== At2g10950, BSD domain-containing protein, Arabidopsis thaliana ==

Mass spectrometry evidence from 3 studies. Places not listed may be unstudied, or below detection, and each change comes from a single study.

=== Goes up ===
- nitrogen starvation vs control with nitrogen, in atg7 knockout [Arabidopsis thaliana plants]: 1.9-fold (n=4)
- nitrogen starvation vs control with nitrogen, in atg8 nine-gene mutant [Arabidopsis thaliana plants]: 2.7-fold (n=4)

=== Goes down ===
- 96 h white light vs 0 h (etiolated) [whole seedlings of Arabidopsis thaliana Col-0 grown 3 days in the dark]: 48-fold (n=3)

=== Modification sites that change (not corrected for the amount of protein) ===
- S301 phosphorylation (AT2G10950): phosphate vs phosphate-starved [Arabidopsis thaliana suspension cell cultures]: 12-fold higher (n=4)
- S301 phosphorylation (AT2G10950): phosphate vs phosphite [Arabidopsis thaliana suspension cell cultures]: 21-fold higher (n=3)
- S306 phosphorylation (AT2G10950): phosphate vs phosphate-starved [Arabidopsis thaliana suspension cell cultures]: 10-fold higher (n=4)
- S306 phosphorylation (AT2G10950): phosphate vs phosphite [Arabidopsis thaliana suspension cell cultures]: 16-fold higher (n=3)
- S307 phosphorylation (AT2G10950): phosphate vs phosphate-starved [Arabidopsis thaliana suspension cell cultures]: 16-fold higher (n=4)